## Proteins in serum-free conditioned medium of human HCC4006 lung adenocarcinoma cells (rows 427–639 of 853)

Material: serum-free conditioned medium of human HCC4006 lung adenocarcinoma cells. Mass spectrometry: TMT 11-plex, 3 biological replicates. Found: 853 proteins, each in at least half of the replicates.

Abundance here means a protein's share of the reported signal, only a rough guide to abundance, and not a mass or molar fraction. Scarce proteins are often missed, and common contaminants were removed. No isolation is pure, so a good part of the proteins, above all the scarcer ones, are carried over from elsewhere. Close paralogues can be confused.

Rank,Gene name,Protein id,Name,Abundance (%),Seen in,Annotated in
427,RNPEP,Q9H4A4,Aminopeptidase B,0.049,3/3,secreted
428,PSMB6,P28072,Proteasome subunit beta type-6,0.049,3/3,cytoplasm and nucleus
429,GAA,P10253,Lysosomal alpha-glucosidase,0.049,3/3,lysosome
430,KLK5,Q9Y337,Kallikrein-5,0.048,3/3,secreted
431,CX3CL1,P78423,Fractalkine,0.048,3/3,cell membrane and secreted
432,DKK1,O94907,Dickkopf-related protein 1,0.048,3/3,secreted
433,PSMB5,P28074,Proteasome subunit beta type-5,0.048,3/3,cytoplasm and nucleus
434,AMIGO2,Q86SJ2,Amphoterin-induced protein 2,0.048,3/3,cell membrane and nucleus
435,GPX3,P22352,Glutathione peroxidase 3,0.047,3/3,secreted
436,C3,P01024,Complement C3,0.047,3/3,secreted and cell surface
437,PARP1,P09874,Poly [ADP-ribose] polymerase 1,0.047,3/3,chromosome and nucleus
438,FKBP1A,P62942,Peptidyl-prolyl cis-trans isomerase FKBP1A,0.047,3/3,cytoplasm and cytosol
439,CTSC,P53634,Dipeptidyl peptidase 1,0.047,3/3,lysosome
440,CNDP2,Q96KP4,Cytosolic non-specific dipeptidase,0.047,3/3,cytoplasm
441,SUB1,P53999,Activated RNA polymerase II transcriptional coactivator p15,0.047,3/3,nucleus
442,MAN2B1,O00754,Lysosomal alpha-mannosidase,0.046,3/3,lysosome
443,FBLN1,P23142,Fibulin-1,0.046,3/3,secreted and extracellular space
444,GRN,P28799,Progranulin,0.046,3/3,secreted and lysosome
445,CCT4,P50991,T-complex protein 1 subunit delta,0.046,3/3,cytoplasm and melanosome
446,FKBP3,Q00688,Peptidyl-prolyl cis-trans isomerase FKBP3,0.046,3/3,nucleus
447,ACTR2,P61160,Actin-related protein 2,0.045,3/3,cytoplasm and cytoskeleton
448,VLDLR,P98155,Very low-density lipoprotein receptor,0.045,2/3,cell membrane and membrane
449,PSMA5,P28066,Proteasome subunit alpha type-5,0.045,3/3,cytoplasm and nucleus
450,TACSTD2,P09758,Tumor-associated calcium signal transducer 2,0.045,3/3,membrane
451,SMS,P52788,Spermine synthase,0.044,3/3,
452,PAFAH1B2,P68402,Platelet-activating factor acetylhydrolase IB subunit alpha2,0.044,3/3,cytoplasm
453,SRSF7,Q16629,Serine/arginine-rich splicing factor 7,0.044,3/3,nucleus and cytoplasm
454,CTSA,P10619,Lysosomal protective protein,0.044,3/3,lysosome
455,EPCAM,P16422,Epithelial cell adhesion molecule,0.044,3/3,lateral cell membrane and cell junction
456,CACYBP,Q9HB71,Calcyclin-binding protein,0.044,3/3,nucleus and cytoplasm
457,YWHAH,Q04917,14-3-3 protein eta,0.044,3/3,
458,NAGLU,P54802,Alpha-N-acetylglucosaminidase,0.044,3/3,lysosome
459,HNRNPR,O43390,Heterogeneous nuclear ribonucleoprotein R,0.044,3/3,nucleus and microsome
460,CPA4,Q9UI42,Carboxypeptidase A4,0.043,3/3,secreted
461,SNRPD2,P62316,Small nuclear ribonucleoprotein Sm D2,0.043,3/3,cytoplasm and cytosol
462,TMSB10,P63313,Thymosin beta-10,0.043,2/3,cytoplasm and cytoskeleton
463,U2AF2,P26368,Splicing factor U2AF 65 kDa subunit,0.043,3/3,nucleus
464,HSPH1,Q92598,Heat shock protein 105 kDa,0.043,3/3,cytoplasm
465,EXT2,Q93063,Exostosin-2,0.043,3/3,Golgi and endoplasmic reticulum
466,EFNA1,P20827,Ephrin-A1,0.043,3/3,cell membrane and secreted
467,EML2,O95834,Echinoderm microtubule-associated protein-like 2,0.043,3/3,cytoplasm and cytoskeleton
468,GARS1,P41250,Glycine--tRNA ligase,0.043,3/3,cytoplasm and cell projection
469,USP5,P45974,Ubiquitin carboxyl-terminal hydrolase 5,0.042,3/3,cytoplasm and stress granule
470,CTSL,P07711,Procathepsin L,0.042,2/3,lysosome and apical cell membrane
471,PEBP1,P30086,Phosphatidylethanolamine-binding protein 1,0.042,3/3,cytoplasm
472,EIF4B,P23588,Eukaryotic translation initiation factor 4B,0.042,3/3,
473,GSS,P48637,Glutathione synthetase,0.041,3/3,
474,RCN1,Q15293,Reticulocalbin-1,0.041,3/3,endoplasmic reticulum
475,SEPTIN2,Q15019,Septin-2,0.041,3/3,cytoplasm and cytoskeleton
476,XPO1,O14980,Exportin-1,0.041,3/3,cytoplasm and nucleus
477,BPNT1,O95861,"3'(2'),5'-bisphosphate nucleotidase 1",0.041,3/3,
478,SKP1,P63208,S-phase kinase-associated protein 1,0.041,2/3,
479,SERBP1,Q8NC51,SERPINE1 mRNA-binding protein 1,0.041,3/3,cytoplasm and nucleus
480,LAMB3,Q13751,Laminin subunit beta-3,0.041,3/3,secreted and extracellular space
481,CLTB,P09497,Clathrin light chain B,0.041,3/3,cytoplasmic vesicle membrane and membrane
482,PFDN1,O60925,Prefoldin subunit 1,0.04,3/3,
483,AMY1B,P0DTE7,Alpha-amylase 1B,0.04,3/3,secreted
484,CBX3,Q13185,Chromobox protein homolog 3,0.04,3/3,nucleus
485,COL1A1,P02452,Collagen alpha-1(I) chain,0.039,3/3,secreted and extracellular space
486,NPNT,Q6UXI9,Nephronectin,0.039,3/3,secreted and extracellular space
487,IGFBP6,P24592,Insulin-like growth factor-binding protein 6,0.039,3/3,secreted
488,RAD23B,P54727,UV excision repair protein RAD23 homolog B,0.039,2/3,nucleus and cytoplasm
489,MIF,P14174,Macrophage migration inhibitory factor,0.039,3/3,secreted and cytoplasm
490,KLK10,O43240,Kallikrein-10,0.038,3/3,secreted
491,PRSS22,Q9GZN4,Brain-specific serine protease 4,0.038,3/3,secreted
492,PRPF19,Q9UMS4,Pre-mRNA-processing factor 19,0.038,3/3,nucleus and nucleoplasm
493,SRSF3,P84103,Serine/arginine-rich splicing factor 3,0.038,3/3,nucleus and cytoplasm
494,PCBP2,Q15366,Poly(rC)-binding protein 2,0.038,3/3,nucleus and cytoplasm
495,MANBA,O00462,Beta-mannosidase,0.038,3/3,lysosome
496,RPS27AP5,A0A2R8Y422,40S ribosomal protein S27a,0.037,2/3,
497,VSTM2L,Q96N03,V-set and transmembrane domain-containing protein 2-like protein,0.037,3/3,
498,ANP32B,Q92688,Acidic leucine-rich nuclear phosphoprotein 32 family member B,0.037,3/3,nucleus and cytoplasm
499,MGAT1,P26572,"Alpha-1,3-mannosyl-glycoprotein 2-beta-N-acetylglucosaminyltransferase",0.037,3/3,Golgi and cytoplasm
500,PRDX3,P30048,"Thioredoxin-dependent peroxide reductase, mitochondrial",0.037,3/3,mitochondrion and cytoplasm
501,ITGA2,P17301,Integrin alpha-2,0.037,3/3,membrane
502,MYL12B,O14950,Myosin regulatory light chain 12B,0.036,3/3,
503,S100A2,P29034,Protein S100-A2,0.036,3/3,
504,PSME1,Q06323,Proteasome activator complex subunit 1,0.036,3/3,
505,ACO1,P21399,Cytoplasmic aconitate hydratase,0.036,3/3,cytoplasm and cytosol
506,ITM2B,Q9Y287,Integral membrane protein 2B,0.035,3/3,Golgi and cell membrane
507,IL6ST,P40189,Interleukin-6 receptor subunit beta,0.035,3/3,cell membrane and secreted
508,HEBP2,Q9Y5Z4,Heme-binding protein 2,0.035,3/3,cytoplasm and mitochondrion
509,RPL22,P35268,Large ribosomal subunit protein eL22,0.035,3/3,cytoplasm
510,ARHGAP1,Q07960,Rho GTPase-activating protein 1,0.035,2/3,cytoplasm
511,NAPSA,O96009,Napsin-A,0.035,3/3,secreted
512,RAB1A,P62820,Ras-related protein Rab-1A,0.035,3/3,Golgi and endoplasmic reticulum
513,PYGB,P11216,"Glycogen phosphorylase, brain form",0.034,3/3,
514,CORO1B,Q9BR76,Coronin-1B,0.034,3/3,cytoplasm and cytoskeleton
515,HMGA1,P17096,High mobility group protein HMG-I/HMG-Y,0.034,3/3,nucleus and chromosome
516,CCT6A,P40227,T-complex protein 1 subunit zeta,0.034,3/3,cytoplasm
517,EIF3M,Q7L2H7,Eukaryotic translation initiation factor 3 subunit M,0.034,3/3,cytoplasm
518,TXNDC5,Q8NBS9,Thioredoxin domain-containing protein 5,0.034,3/3,endoplasmic reticulum
519,TES,Q9UGI8,Testin,0.034,3/3,cytoplasm and cell junction
520,HSPA9,P38646,"Stress-70 protein, mitochondrial",0.034,3/3,mitochondrion and nucleus
521,PYCARD,Q9ULZ3,Apoptosis-associated speck-like protein containing a CARD,0.034,3/3,cytoplasm and inflammasome
522,GPC4,O75487,Glypican-4,0.034,3/3,cell membrane and secreted
523,UCHL1,P09936,Ubiquitin carboxyl-terminal hydrolase isozyme L1,0.034,3/3,cytoplasm and endoplasmic reticulum
524,OLFM1,Q99784,Noelin,0.034,3/3,secreted and synapse
525,ASAH1,Q13510,Acid ceramidase,0.034,3/3,lysosome and secreted
526,HMGB3,O15347,High mobility group protein B3,0.034,3/3,nucleus and chromosome
527,RDX,P35241,Radixin,0.034,3/3,cell membrane and cytoplasm
528,IGFBP4,P22692,Insulin-like growth factor-binding protein 4,0.033,2/3,secreted
529,PVR,P15151,Poliovirus receptor,0.033,3/3,cell membrane and secreted
530,IPO5,O00410,Importin-5,0.033,3/3,cytoplasm and nucleus
531,AARS1,P49588,"Alanine--tRNA ligase, cytoplasmic",0.033,3/3,cytoplasm and nucleus
532,TBCA,O75347,Tubulin-specific chaperone A,0.033,3/3,cytoplasm and cytoskeleton
533,NECTIN2,Q92692,Nectin-2,0.033,3/3,cell membrane
534,PRMT1,Q99873,Protein arginine N-methyltransferase 1,0.033,3/3,nucleus and nucleoplasm
535,DPP3,Q9NY33,Dipeptidyl peptidase 3,0.033,3/3,cytoplasm and cytosol
536,ECH1,Q13011,"Delta(3,5)-Delta(2,4)-dienoyl-CoA isomerase, mitochondrial",0.033,2/3,mitochondrion and peroxisome
537,CBR1,P16152,Carbonyl reductase [NADPH] 1,0.033,3/3,cytoplasm
538,TNFRSF12A,Q9NP84,Tumor necrosis factor receptor superfamily member 12A,0.033,3/3,membrane
539,PPIF,P30405,"Peptidyl-prolyl cis-trans isomerase F, mitochondrial",0.033,3/3,mitochondrion
540,UBE2K,P61086,Ubiquitin-conjugating enzyme E2 K,0.032,2/3,cytoplasm
541,SFPQ,P23246,"Splicing factor, proline- and glutamine-rich",0.032,3/3,nucleus and cytoplasm
542,GBA1,P04062,Lysosomal acid glucosylceramidase,0.032,3/3,lysosome
543,PHGDH,O43175,D-3-phosphoglycerate dehydrogenase,0.032,3/3,
544,B3GAT3,O94766,Galactosylgalactosylxylosylprotein 3-beta-glucuronosyltransferase 3,0.032,2/3,Golgi
545,NQO1,P15559,NAD(P)H dehydrogenase [quinone] 1,0.032,3/3,cytoplasm and cytosol
546,NSFL1C,Q9UNZ2,NSFL1 cofactor p47,0.031,3/3,nucleus and Golgi
547,H2BC18,Q5QNW6,Histone H2B type 2-F,0.031,3/3,nucleus and chromosome
548,MYDGF,Q969H8,Myeloid-derived growth factor,0.031,3/3,secreted and endoplasmic reticulum
549,SH3BGRL3,Q9H299,SH3 domain-binding glutamic acid-rich-like protein 3,0.031,3/3,cytoplasm and cytosol
550,PAICS,P22234,Bifunctional phosphoribosylaminoimidazole carboxylase/phosphoribosylaminoimidazole succinocarboxamide synthetase,0.031,3/3,
551,HLA-A,P04439,"HLA class I histocompatibility antigen, A alpha chain",0.031,3/3,cell membrane and endoplasmic reticulum
552,DBI,P07108,Acyl-CoA-binding protein,0.031,3/3,endoplasmic reticulum and Golgi
553,CANT1,Q8WVQ1,Soluble calcium-activated nucleotidase 1,0.031,3/3,endoplasmic reticulum and Golgi
554,ARPC3,O15145,Actin-related protein 2/3 complex subunit 3,0.031,2/3,cytoplasm and cytoskeleton
555,STC1,P52823,Stanniocalcin-1,0.031,3/3,secreted
556,GLA,P06280,Alpha-galactosidase A,0.031,2/3,lysosome
557,PSMA4,P25789,Proteasome subunit alpha type-4,0.031,3/3,cytoplasm and nucleus
558,SEC22B,O75396,Vesicle-trafficking protein SEC22b,0.03,3/3,endoplasmic reticulum and Golgi
559,TFG,Q92734,Protein TFG,0.03,3/3,endoplasmic reticulum
560,CSE1L,P55060,Exportin-2,0.03,2/3,cytoplasm and nucleus
561,SRSF1,Q07955,Serine/arginine-rich splicing factor 1,0.03,3/3,cytoplasm and nucleus
562,TNC,P24821,Tenascin,0.03,3/3,secreted and extracellular space
563,COL6A1,P12109,Collagen alpha-1(VI) chain,0.03,3/3,secreted and extracellular space
564,S100A16,Q96FQ6,Protein S100-A16,0.03,3/3,nucleus and nucleolus
565,ATOX1,O00244,Copper transport protein ATOX1,0.03,2/3,
566,DDX39B,Q13838,Spliceosome RNA helicase DDX39B,0.03,3/3,nucleus and cytoplasm
567,HNRNPU,Q00839,Heterogeneous nuclear ribonucleoprotein U,0.03,3/3,nucleus and chromosome
568,PTGFRN,Q9P2B2,Prostaglandin F2 receptor negative regulator,0.029,3/3,endoplasmic reticulum and Golgi
569,EFNB1,P98172,Ephrin-B1,0.029,3/3,cell membrane and membrane raft
570,VEGFA,P15692,"Vascular endothelial growth factor A, long form",0.029,3/3,cytoplasm and nucleus
571,DNASE2,O00115,Deoxyribonuclease-2-alpha,0.029,3/3,lysosome
572,ASS1,P00966,Argininosuccinate synthase,0.029,3/3,cytoplasm and cytosol
573,RANBP1,P43487,Ran-specific GTPase-activating protein,0.029,3/3,
574,B4GAT1,O43505,"Beta-1,4-glucuronyltransferase 1",0.029,2/3,Golgi
575,CAPG,P40121,Macrophage-capping protein,0.029,3/3,nucleus and cytoplasm
576,CCT2,P78371,T-complex protein 1 subunit beta,0.029,3/3,cytoplasm
577,LTBP3,Q9NS15,Latent-transforming growth factor beta-binding protein 3,0.028,3/3,secreted and extracellular space
578,UBE2I,P63279,SUMO-conjugating enzyme UBC9,0.028,3/3,nucleus and cytoplasm
579,NAXE,Q8NCW5,NAD(P)H-hydrate epimerase,0.028,3/3,mitochondrion and secreted
580,NID1,P14543,Nidogen-1,0.028,2/3,secreted and extracellular space
581,ERH,P84090,Enhancer of rudimentary homolog,0.028,3/3,nucleus
582,EIF3L,Q9Y262,Eukaryotic translation initiation factor 3 subunit L,0.028,3/3,cytoplasm
583,PRSS8,Q16651,Prostasin,0.028,3/3,cell membrane and secreted
584,EEF1D,P29692,Elongation factor 1-delta,0.028,3/3,nucleus
585,RPS21,P63220,Small ribosomal subunit protein eS21,0.028,2/3,cytoplasm and cytosol
586,TFRC,P02786,Transferrin receptor protein 1,0.027,3/3,cell membrane and melanosome
587,GLO1,Q04760,Lactoylglutathione lyase,0.027,3/3,
588,DYNLL2,Q96FJ2,"Dynein light chain 2, cytoplasmic",0.027,2/3,cytoplasm and cytoskeleton
589,UFC1,Q9Y3C8,Ubiquitin-fold modifier-conjugating enzyme 1,0.027,3/3,
590,FSTL3,O95633,Follistatin-related protein 3,0.027,3/3,secreted and nucleus
591,JPT1,Q9UK76,Jupiter microtubule associated homolog 1,0.027,2/3,nucleus and cytoplasm
592,FAT2,Q9NYQ8,Protocadherin Fat 2,0.027,2/3,cell membrane and cell junction
593,MAN1A1,P33908,"Mannosyl-oligosaccharide 1,2-alpha-mannosidase IA",0.027,3/3,Golgi
594,VAPB,O95292,Vesicle-associated membrane protein-associated protein B/C,0.027,2/3,endoplasmic reticulum
595,CD46,P15529,Membrane cofactor protein,0.027,2/3,cytoplasmic vesicle and secretory vesicle
596,COCH,O43405,Cochlin,0.027,3/3,secreted and extracellular space
597,SDC4,P31431,Syndecan-4,0.027,3/3,membrane and secreted
598,FUBP1,Q96AE4,Far upstream element-binding protein 1,0.026,3/3,nucleus
599,XYLT2,Q9H1B5,Xylosyltransferase 2,0.026,3/3,Golgi and secreted
600,HSPD1,P10809,"60 kDa heat shock protein, mitochondrial",0.026,2/3,mitochondrion
601,NUCB2,P80303,Nucleobindin-2,0.026,3/3,Golgi and membrane
602,UBE2D3,P61077,Ubiquitin-conjugating enzyme E2 D3,0.026,3/3,cell membrane and endosome membrane
603,YBX1,P67809,Y-box-binding protein 1,0.026,3/3,cytoplasm and nucleus
604,ADAM15,Q13444,Disintegrin and metalloproteinase domain-containing protein 15,0.026,3/3,endomembrane system and cell junction
605,NACA,E9PAV3,"Nascent polypeptide-associated complex subunit alpha, muscle-specific form",0.026,2/3,cytoplasm and nucleus
606,PFDN6,O15212,Prefoldin subunit 6,0.026,3/3,
607,MAPRE1,Q15691,Microtubule-associated protein RP/EB family member 1,0.026,2/3,cytoplasm and cytoskeleton
608,SUMF2,Q8NBJ7,Inactive C-alpha-formylglycine-generating enzyme 2,0.026,3/3,endoplasmic reticulum
609,SLC3A2,P08195,Amino acid transporter heavy chain SLC3A2,0.026,3/3,apical cell membrane and cell membrane
610,LAMB2,P55268,Laminin subunit beta-2,0.026,3/3,secreted and extracellular space
611,IGLL5,B9A064,Immunoglobulin lambda-like polypeptide 5,0.026,3/3,secreted
612,CD151,P48509,CD151 antigen,0.025,3/3,cell membrane
613,PAFAH1B1,P43034,Platelet-activating factor acetylhydrolase IB subunit beta,0.025,3/3,cytoplasm and cytoskeleton
614,PLXNB2,O15031,Plexin-B2,0.025,3/3,cell membrane
615,SLPI,P03973,Antileukoproteinase,0.025,3/3,secreted
616,ERAP1,Q9NZ08,Endoplasmic reticulum aminopeptidase 1,0.025,3/3,endoplasmic reticulum
617,CYCS,P99999,Cytochrome c,0.025,3/3,mitochondrion
618,IL1RAP,Q9NPH3,Interleukin-1 receptor accessory protein,0.025,3/3,cell membrane and secreted
619,PDCD5,O14737,Programmed cell death protein 5,0.025,2/3,
620,CA11,O75493,Carbonic anhydrase-related protein 11,0.025,2/3,secreted
621,TPD52L2,O43399,Tumor protein D54,0.024,3/3,
622,APEH,P13798,Acylamino-acid-releasing enzyme,0.024,3/3,cytoplasm
623,LRRC59,Q96AG4,Leucine-rich repeat-containing protein 59,0.024,3/3,microsome membrane and endoplasmic reticulum
624,HNRNPL,P14866,Heterogeneous nuclear ribonucleoprotein L,0.024,3/3,nucleus and nucleoplasm
625,TOR1B,O14657,Torsin-1B,0.024,2/3,endoplasmic reticulum and nucleus
626,LTBP1,Q14766,Latent-transforming growth factor beta-binding protein 1,0.024,3/3,secreted and extracellular space
627,PSMB8,P28062,Proteasome subunit beta type-8,0.024,2/3,cytoplasm and nucleus
628,VPS35,Q96QK1,Vacuolar protein sorting-associated protein 35,0.023,3/3,cytoplasm and membrane
629,ARHGDIA,P52565,Rho GDP-dissociation inhibitor 1,0.023,3/3,cytoplasm
630,HS3ST1,O14792,Heparan sulfate glucosamine 3-O-sulfotransferase 1,0.023,2/3,Golgi
631,COPS2,P61201,COP9 signalosome complex subunit 2,0.023,2/3,cytoplasm and nucleus
632,TLN1,Q9Y490,Talin-1,0.023,3/3,cell projection and ruffle membrane
633,CRYZ,Q08257,Quinone oxidoreductase,0.023,3/3,cytoplasm
634,SERPINB6,P35237,Serpin B6,0.023,2/3,cytoplasm
635,RPS28,P62857,Small ribosomal subunit protein eS28,0.023,3/3,cytoplasm and cytosol
636,PSMA2,P25787,Proteasome subunit alpha type-2,0.023,3/3,cytoplasm and nucleus
637,PSMA7,O14818,Proteasome subunit alpha type-7,0.022,2/3,cytoplasm and nucleus
638,SDC1,P18827,Syndecan-1,0.022,3/3,membrane and secreted
639,NOLC1,Q14978,Nucleolar and coiled-body phosphoprotein 1,0.022,2/3,nucleus and nucleolus